SAUSA300_0566, Amino acid permease, Staphylococcus aureus [A0A0H2XJ17]

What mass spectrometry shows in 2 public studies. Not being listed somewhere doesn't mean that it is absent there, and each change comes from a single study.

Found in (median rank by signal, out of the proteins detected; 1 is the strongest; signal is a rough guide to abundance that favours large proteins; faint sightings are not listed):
cultured cells	#960 of 1900 (2 studies, 580 to 1300)

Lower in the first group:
6 h vs 3 h of growth — cells of Staphylococcus aureus USA300 LAC grown in TSB — 1.6× (n=4)
16 h vs 3 h of growth — cells of Staphylococcus aureus USA300 LAC grown in TSB — 2.3× (n=4)